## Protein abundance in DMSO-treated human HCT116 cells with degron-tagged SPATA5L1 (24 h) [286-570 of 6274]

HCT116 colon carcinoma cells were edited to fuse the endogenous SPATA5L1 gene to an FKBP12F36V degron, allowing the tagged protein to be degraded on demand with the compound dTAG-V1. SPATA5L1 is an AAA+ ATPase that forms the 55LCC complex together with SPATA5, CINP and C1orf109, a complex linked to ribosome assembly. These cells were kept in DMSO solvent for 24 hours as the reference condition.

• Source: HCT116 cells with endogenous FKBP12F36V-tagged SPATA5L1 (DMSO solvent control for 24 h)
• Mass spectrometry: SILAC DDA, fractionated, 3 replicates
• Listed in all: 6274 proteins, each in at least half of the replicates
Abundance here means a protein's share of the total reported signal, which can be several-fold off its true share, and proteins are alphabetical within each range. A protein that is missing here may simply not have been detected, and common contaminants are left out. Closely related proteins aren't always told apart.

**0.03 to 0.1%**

• ABCE1
• ACADVL
• ACAT1
• ACIN1
• AFG3L2
• AHCY
• AK2
• AKR1A1
• ALDH18A1
• ALDH1A3
• ALDH7A1
• ALYREF
• ANP32A
• ANP32B
• ANXA11
• ANXA6
• APEH
• APEX1
• APRT
• ASNS
• ATP1B3
• ATP2A2
• ATP5PD
• ATP5PO
• ATXN2L
• BCLAF1
• BLVRB
• BSG
• CACYBP
• CAD
• CAND1
• CAP1
• CAPG
• CAPZA1
• CARS1
• CBX3
• CCAR2
• CKMT1A
• CNDP2
• COPB1
• COPG1
• COQ6
• COTL1
• COX4I1
• CRABP2
• CROCC
• CSNK2A1/CSNK2A3
• CTNNB1
• CTNND1
• CTTN
• CYB5R3
• DARS1
• DCTN1
• DCTN2
• DDX1
• DDX17
• DDX42
• DDX46
• DFFA
• DHX30
• DLAT
• DLD
• DLST
• DNAJA1
• DNAJB1
• DNM1L
• DPYSL5
• DSP
• DUT
• EFTUD2
• EIF2S1
• EIF2S2
• EIF3C/EIF3CL
• EIF3F
• EIF3G
• EIF3I
• EIF4A3
• EIF4B
• EIF4G2
• EIF4H
• EIF5B
• ELAVL1
• EMD
• EPPK1
• ERP29
• ETFB
• FARSB
• FEN1
• FH
• FKBP1A
• FKBP5
• FN1
• FTSJ3
• FUBP1
• G3BP1
• GDI2
• GLOD4
• GLUD1/GLUD2
• GMPS
• GNL2
• GOT1
• GRHPR
• GRPEL1
• H3-3A/H3C15/H3-4/…
• HADHB
• HARS1
• HDGF
• HDLBP
• HINT1
• HMGA1
• HMGB2
• HP1BP3
• HPRT1
• HSD17B10
• HSPA6
• IARS1
• IDH1
• IDH3A
• ILF2
• ISYNA1
• ITGB4
• ITPRID2
• JUP
• KARS1
• KHDRBS1
• KIF5B
• KPNA2
• LAP3
• LARS1
• LASP1
• LETM1
• LRRC47
• LRRC59
• LTA4H
• MACROH2A1
• MARS1
• MCM2
• MDH1
• MIF
• MT-CO2
• MYBBP1A
• MYH10
• MYL6
• MYO1C
• MYOF
• NAP1L1
• NAP1L4
• NARS1
• NDUFS1
• NHERF1
• NOLC1
• NOP2
• NOP58
• NSFL1C
• OLA1
• PABPC4
• PAK2
• PALLD
• PCBP1
• PCBP2
• PDCD11
• PEDS1-UBE2V1
• PFKP
• PHB2
• PKP3
• PPA1
• PPM1G
• PRDX3
• PRDX4
• PRDX5
• PSMA3
• PSMA5
• PSMA6
• PSMA7
• PSMB1
• PSMC2
• PSMC3
• PSMC5
• PSMC6
• PSMD1
• PSMD13
• PSME1
• PSPC1
• PYGB
• QARS1
• RAB10
• RAB11B
• RAB1A
• RAC1
• RAD23B
• RAN
• RANGAP1
• RBBP7
• RBM14
• RCC1
• RHOA
• RPL10
• RPL11
• RPL13A
• RPL21
• RPL23
• RPL24
• RPL27
• RPL27A
• RPL28
• RPL31
• RPL34
• RPL7
• RPL7A
• RPS11
• RPS14
• RPS15
• RPS15A
• RPS16
• RPS17
• RPS2
• RPS21
• RPS23
• RPS25
• RPS28
• RPS5
• RPS6
• RPS7
• RRP12
• S100A10
• SAFB
• SARNP
• SARS1
• SEPTIN7
• SEPTIN9
• SF1
• SF3A3
• SF3B3
• SLC1A5
• SLC25A3
• SLC2A1
• SLIRP
• SMARCC1
• SMC1A
• SMC3
• SND1
• SNRNP70
• SNRPA
• SNRPD2
• SRRM2
• SRRT
• SRSF2
• SRSF3
• SRSF7
• SSB
• SSRP1
• STOML2
• SUPT16H
• TARS1
• TCEA1
• TCOF1
• TES
• TFRC
• THOP1
• THRAP3
• TIMM44
• TJP1
• TMPO
• TMSB10
• TOMM70
• TPM4
• TRIM72
• TTLL12
• TXNDC5
• U2AF2
• UBE2L3/UBE2L5
• UBE2N/UBE2NL
• UGDH
• UPF1
• UQCRC1
• UQCRFS1/UQCRFS1P1
• USP5
• VAPA
• VDAC2
• WARS1
• WDR1
• XPO1
• YWHAB
• YWHAG
• YWHAQ